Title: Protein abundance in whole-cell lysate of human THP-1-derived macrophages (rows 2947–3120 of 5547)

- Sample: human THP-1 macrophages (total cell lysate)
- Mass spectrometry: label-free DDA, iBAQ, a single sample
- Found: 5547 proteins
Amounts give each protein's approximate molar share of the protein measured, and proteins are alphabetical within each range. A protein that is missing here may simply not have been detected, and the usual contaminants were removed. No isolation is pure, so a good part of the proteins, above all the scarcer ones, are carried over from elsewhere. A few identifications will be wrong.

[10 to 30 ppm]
gene_name	accession	protein	known_location
ACACA	Q13085	Acetyl-CoA carboxylase 1	cytoplasm and cytosol
ACADSB	P45954	Short/branched chain specific acyl-CoA dehydrogenase, mitochondrial	mitochondrion
ACSL5	Q9ULC5	Long-chain-fatty-acid--CoA ligase 5	mitochondrion and endoplasmic reticulum
ADPRH	P54922	ADP-ribosylhydrolase ARH1	
AIFM2	Q9BRQ8	Ferroptosis suppressor protein 1	lipid droplet and cell membrane
ALG2	Q9H553	Alpha-1,3/1,6-mannosyltransferase ALG2	endoplasmic reticulum
ALG8	Q9BVK2	Dolichyl pyrophosphate Glc1Man9GlcNAc2 alpha-1,3-glucosyltransferase	endoplasmic reticulum
APOO	Q9BUR5	MICOS complex subunit MIC26	mitochondrion and secreted
ARAP1	Q96P48	Arf-GAP with Rho-GAP domain, ANK repeat and PH domain-containing protein 1	cytoplasm and Golgi
ARHGAP17	Q68EM7	Rho GTPase-activating protein 17	membrane and cytoplasm
ARHGAP30	Q7Z6I6	Rho GTPase-activating protein 30	cytoplasmic vesicle
ARHGAP9	Q9BRR9	Rho GTPase-activating protein 9	
ARMC9	Q7Z3E5	LisH domain-containing protein ARMC9	cytoplasm and cytoskeleton
ATP5IF1	Q9UII2	ATPase inhibitor, mitochondrial	mitochondrion
BAZ1B	Q9UIG0	Tyrosine-protein kinase BAZ1B	nucleus
BCAP29	Q9UHQ4	B-cell receptor-associated protein 29	endoplasmic reticulum
BLM	P54132	RecQ-like DNA helicase BLM	nucleus
BMI1	P35226	Polycomb complex protein BMI-1	nucleus and cytoplasm
BORCS7	Q96B45	BLOC-1-related complex subunit 7	lysosome
CARD19	Q96LW7	Caspase recruitment domain-containing protein 19	nucleus and endoplasmic reticulum
CASP7	P55210	Caspase-7	cytoplasm and cytosol
CCDC127	Q96BQ5	Coiled-coil domain-containing protein 127	
CCDC134	Q9H6E4	Coiled-coil domain-containing protein 134	endoplasmic reticulum and secreted
CCDC9	A0A2R8Y4Z8	Coiled-coil domain containing 9	
CD2BP2	O95400	CD2 antigen cytoplasmic tail-binding protein 2	cytoplasm and nucleus
CDK9	P50750	Cyclin-dependent kinase 9	nucleus and cytoplasm
CENPV	Q7Z7K6	Centromere protein V	chromosome and centromere
CFDP1	Q9UEE9	Craniofacial development protein 1	chromosome and centromere
CHERP	Q8IWX8	Calcium homeostasis endoplasmic reticulum protein	cytoplasm and perinuclear region
CKAP4	Q07065	Cytoskeleton-associated protein 4	endoplasmic reticulum and cell membrane
CLIP1	P30622	CAP-Gly domain-containing linker protein 1	cytoplasm and cytoskeleton
CLNS1A	P54105	Methylosome subunit pICln	cytoplasm and cytosol
CLPX	O76031	ATP-dependent clpX-like chaperone, mitochondrial	mitochondrion
CNOT1	A5YKK6	CCR4-NOT transcription complex subunit 1	cytoplasm and p-body
COA7	Q96BR5	Cytochrome c oxidase assembly factor 7	mitochondrion
COPS8	Q99627	COP9 signalosome complex subunit 8	cytoplasm and nucleus
CPSF1	Q10570	Cleavage and polyadenylation specificity factor subunit 1	nucleus and nucleoplasm
CPSF2	Q9P2I0	Cleavage and polyadenylation specificity factor subunit 2	nucleus
CPSF3	Q9UKF6	Cleavage and polyadenylation specificity factor subunit 3	nucleus
CRAT	P43155	Carnitine O-acetyltransferase	endoplasmic reticulum and peroxisome
CTCF	P49711	Transcriptional repressor CTCF	nucleus and nucleoplasm
CTTN	Q14247	Src substrate cortactin	cytoplasm and cytoskeleton
DDAH2	O95865	Putative hydrolase DDAH2	cytoplasm and mitochondrion
DDI2	Q5TDH0	Protein DDI1 homolog 2	cytoplasm and cytosol
DDX23	Q9BUQ8	Probable ATP-dependent RNA helicase DDX23	nucleus and chromosome
DDX41	Q9UJV9	Probable ATP-dependent RNA helicase DDX41	nucleus and cytoplasm
DENND10/DENND10P1	Q8TCE6	DENN domain-containing protein 10	late endosome
DHODH	Q02127	Dihydroorotate dehydrogenase (quinone), mitochondrial	mitochondrion
DHRS3	O75911	Short-chain dehydrogenase/reductase 3	membrane
DNAJC2	Q99543	DnaJ homolog subfamily C member 2	nucleus and cytoplasm
DOHH	Q9BU89	Deoxyhypusine hydroxylase	
EEFSEC	P57772	Selenocysteine-specific elongation factor	cytoplasm and nucleus
ELMOD2	Q8IZ81	ELMO domain-containing protein 2	
EML3	Q32P44	Echinoderm microtubule-associated protein-like 3	cytoplasm and cytoskeleton
EPB41L1	Q9H4G0	Band 4.1-like protein 1	cytoplasm and cytoskeleton
EXOSC9	Q06265	Exosome complex component RRP45	cytoplasm and nucleus
F8A1	P23610	40-kDa huntingtin-associated protein	cytoplasm and nucleus
FAHD2A/FAHD2B	Q96GK7	Oxaloacetate tautomerase FAHD2A, mitochondrial	mitochondrion
FAM98A	Q8NCA5	Protein FAM98A	
GADD45GIP1	Q8TAE8	Large ribosomal subunit protein mL64	mitochondrion and nucleus
GDAP2	Q9NXN4	Ganglioside-induced differentiation-associated protein 2	
GK/GK3	P32189	Glycerol kinase	mitochondrion and nucleus
GNPAT	O15228	Dihydroxyacetone phosphate acyltransferase	peroxisome
GOLGA2	Q08379	Golgin subfamily A member 2	Golgi and endoplasmic reticulum
GOLGA3	Q08378	Golgin subfamily A member 3	cytoplasm and Golgi
GOSR2	A0A1W2PQ06	Golgi SNAP receptor complex member 2	
HEATR3	Q7Z4Q2	HEAT repeat-containing protein 3	
HERC4	Q5GLZ8	Probable E3 ubiquitin-protein ligase HERC4	cytoplasm and cytosol
HK2	P52789	Hexokinase-2	mitochondrion and cytoplasm
IAH1	Q2TAA2	Isoamyl acetate-hydrolyzing esterase 1 homolog	
ILKAP	Q9H0C8	Integrin-linked kinase-associated serine/threonine phosphatase 2C	cytoplasm
INTS3	Q68E01	Integrator complex subunit 3	nucleus and cytoplasm
IREB2	P48200	Iron-responsive element-binding protein 2	cytoplasm
KANK2	Q63ZY3	KN motif and ankyrin repeat domain-containing protein 2	cytoplasm and mitochondrion
LEPROTL1	O95214	Leptin receptor overlapping transcript-like 1	membrane
LRRC40	Q9H9A6	Leucine-rich repeat-containing protein 40	
LSS	P48449	Lanosterol synthase	endoplasmic reticulum
MAN2A1	Q16706	Alpha-mannosidase 2	Golgi
MAPK8	P45983	Mitogen-activated protein kinase 8	cytoplasm and nucleus
MKNK1	Q9BUB5	MAP kinase-interacting serine/threonine-protein kinase 1	cytoplasm and nucleus
MRM1	Q6IN84	rRNA methyltransferase 1, mitochondrial	mitochondrion
MRPL10	Q7Z7H8	Large ribosomal subunit protein uL10m	mitochondrion
MRPL2	Q5T653	Large ribosomal subunit protein uL2m	mitochondrion
MRPS11	P82912	Small ribosomal subunit protein uS11m	mitochondrion
MTRES1	Q9P0P8	Mitochondrial transcription rescue factor 1	mitochondrion
MTX1	Q13505	Metaxin-1	membrane and mitochondrion
MYD88	Q99836	Myeloid differentiation primary response protein MyD88	cytoplasm and nucleus
NAA25	Q14CX7	N-alpha-acetyltransferase 25, NatB auxiliary subunit	cytoplasm
NELFE	P18615	Negative elongation factor E	nucleus and chromosome
NFU1	Q9UMS0	NFU1 iron-sulfur cluster scaffold homolog, mitochondrial	mitochondrion and cytoplasm
NR2C2AP	Q86WQ0	Nuclear receptor 2C2-associated protein	nucleus
NRP1	O14786	Neuropilin-1	secreted and mitochondrion
NUFIP2	Q7Z417	FMR1-interacting protein NUFIP2	nucleus and cytoplasm
NUP43	Q8NFH3	Nucleoporin Nup43	chromosome and centromere
NUP54	Q7Z3B4	Nucleoporin p54	nucleus and nuclear pore complex
NUP98	P52948	Nuclear pore complex protein Nup98-Nup96	nucleus and nuclear pore complex
NXF1	Q9UBU9	Nuclear RNA export factor 1	nucleus and nucleoplasm
OCIAD2	Q56VL3	OCIA domain-containing protein 2	endosome and mitochondrion
OMA1	Q96E52	Metalloendopeptidase OMA1, mitochondrial	mitochondrion
OSBPL3	Q9H4L5	Oxysterol-binding protein-related protein 3	endoplasmic reticulum and cytoplasm
OSBPL9	Q96SU4	Oxysterol-binding protein-related protein 9	late endosome membrane and Golgi
OTUD6B	Q8N6M0	Deubiquitinase OTUD6B	
OXA1L	Q15070	Mitochondrial inner membrane protein OXA1L	mitochondrion
PARG	Q86W56	Poly(ADP-ribose) glycohydrolase	nucleus and cytoplasm
PCBD2	Q9H0N5	Pterin-4-alpha-carbinolamine dehydratase 2	
PCCA	P05165	Propionyl-CoA carboxylase alpha chain, mitochondrial	mitochondrion
PDXP	Q96GD0	Chronophin	cytoplasm and cytosol
PELP1	Q8IZL8	Proline-, glutamic acid- and leucine-rich protein 1	nucleus and nucleolus
PEX19/DCAF8	P40855	Peroxisomal biogenesis factor 19	cytoplasm and peroxisome
PFAS	O15067	Phosphoribosylformylglycinamidine synthase	cytoplasm
PKN1	Q16512	Serine/threonine-protein kinase N1	cytoplasm and nucleus
POP7	O75817	Ribonuclease P protein subunit p20	nucleus and nucleolus
POU2F3/POU2F2/POU2F1	Q9UKI9	POU domain, class 2, transcription factor 3	nucleus
PPIL4	Q8WUA2	Peptidyl-prolyl cis-trans isomerase-like 4	nucleus
PPWD1	Q96BP3	Peptidylprolyl isomerase domain and WD repeat-containing protein 1	nucleus
PSME3IP1	Q9GZU8	PSME3-interacting protein	nucleus
PTGES2	Q9H7Z7	Prostaglandin E synthase 2	Golgi and cytoplasm
PTGR2	Q8N8N7	Prostaglandin reductase 2	cytoplasm
PTPN23	Q9H3S7	Tyrosine-protein phosphatase non-receptor type 23	nucleus and cytoplasm
PWP2	Q15269	Periodic tryptophan protein 2 homolog	nucleus and nucleolus
PYCR3	Q53H96	Pyrroline-5-carboxylate reductase 3	cytoplasm
QNG1	Q5T6V5	Queuosine 5'-phosphate N-glycosylase/hydrolase	
RAB43	Q86YS6	Ras-related protein Rab-43	cytoplasmic vesicle and phagosome
RABEP1	Q15276	Rab GTPase-binding effector protein 1	cytoplasm and early endosome
RABIF	P47224	Guanine nucleotide exchange factor MSS4	
RAD21	O60216	Double-strand-break repair protein rad21 homolog	nucleus and chromosome
RASAL3	Q86YV0	RAS protein activator like-3	cytoplasm and cell cortex
RBM15	Q96T37	RNA-binding protein 15	nucleus and nucleoplasm
RCL1	Q9Y2P8	RNA 3'-terminal phosphate cyclase-like protein	nucleus and nucleolus
RFC5	P40937	Replication factor C subunit 5	nucleus
RNF14	Q9UBS8	E3 ubiquitin-protein ligase RNF14	cytoplasm and nucleus
RPIA	P49247	Ribose-5-phosphate isomerase	
RRP15	Q9Y3B9	RRP15-like protein	
SCYL2	Q6P3W7	SCY1-like protein 2	cytoplasmic vesicle and clathrin-coated vesicle
SESN1	Q9Y6P5	Sestrin-1	nucleus and cytoplasm
SGPP1	Q9BX95	Sphingosine-1-phosphate phosphatase 1	endoplasmic reticulum and cell membrane
SHMT1	P34896	Serine hydroxymethyltransferase, cytosolic	cytoplasm
SLC1A5	Q15758	Neutral amino acid transporter B(0)	cell membrane and melanosome
SLC39A11	Q8N1S5	Zinc transporter ZIP11	cell membrane and nucleus
SMAD2/SMAD3	Q15796	Mothers against decapentaplegic homolog 2	cytoplasm and nucleus
SMARCA4	P51532	SWI/SNF-related matrix-associated actin-dependent regulator of chromatin subfamily A member 4	nucleus
SMPD4	Q9NXE4	Sphingomyelin phosphodiesterase 4	endoplasmic reticulum and Golgi
STX10	O60499	Syntaxin-10	Golgi
STX6	O43752	Syntaxin-6	Golgi and recycling endosome membrane
SURF6	O75683	Surfeit locus protein 6	nucleus and nucleoplasm
TACC1	O75410	Transforming acidic coiled-coil-containing protein 1	cytoplasm and nucleus
TACO1	Q9BSH4	Translational activator of cytochrome c oxidase 1	mitochondrion
TBC1D5	Q92609	TBC1 domain family member 5	endosome membrane and cytoplasmic vesicle
TFAP4	Q01664	Transcription factor AP-4	nucleus
TIMM9	Q9Y5J7	Mitochondrial import inner membrane translocase subunit Tim9	mitochondrion
TM7SF3	Q9NS93	Transmembrane 7 superfamily member 3	cell membrane
TMEM14C	Q9P0S9	Transmembrane protein 14C	mitochondrion
TMEM63A	O94886	Mechanosensitive cation channel TMEM63A	lysosome and early endosome membrane
TOR1AIP2	Q8NFQ8	Torsin-1A-interacting protein 2	endoplasmic reticulum and nucleus
TRABD	Q9H4I3	TraB domain-containing protein	
TRIP10	Q15642	Cdc42-interacting protein 4	cytoplasm and cytoskeleton
TRIP13	Q15645	Pachytene checkpoint protein 2 homolog	
TRNT1	Q96Q11	CCA tRNA nucleotidyltransferase 1, mitochondrial	mitochondrion and cytoplasm
TXN2	Q99757	Thioredoxin, mitochondrial	mitochondrion
UAP1	Q16222	UDP-N-acetylhexosamine pyrophosphorylase	cytoplasm and cytosol
UBA5	Q9GZZ9	Ubiquitin-like modifier-activating enzyme 5	cytoplasm and nucleus
UBAC2	Q8NBM4	Ubiquitin-associated domain-containing protein 2	endoplasmic reticulum
UBL4A	P11441	Ubiquitin-like protein 4A	cytoplasm and cytosol
UBR7	Q8N806	Putative E3 ubiquitin-protein ligase UBR7	
UTP15	Q8TED0	U3 small nucleolar RNA-associated protein 15 homolog	nucleus and nucleolus
UTP6	Q9NYH9	U3 small nucleolar RNA-associated protein 6 homolog	nucleus and nucleolus
VPS37B	Q9H9H4	Vacuolar protein sorting-associated protein 37B	late endosome membrane
WARS2	Q9UGM6	Tryptophan--tRNA ligase, mitochondrial	mitochondrion
WDR37	Q9Y2I8	WD repeat-containing protein 37	cytoplasm and nucleus
WIPF1	O43516	WAS/WASL-interacting protein family member 1	cytoplasmic vesicle and cytoplasm
YIPF3	Q9GZM5	Protein YIPF3	cell membrane and cytoplasm
ZC3H14	Q6PJT7	Zinc finger CCCH domain-containing protein 14	nucleus and cytoplasm
ZMAT2	Q96NC0	Zinc finger matrin-type protein 2	nucleus
ZNF622	Q969S3	Cytoplasmic 60S subunit biogenesis factor ZNF622	cytoplasm and nucleus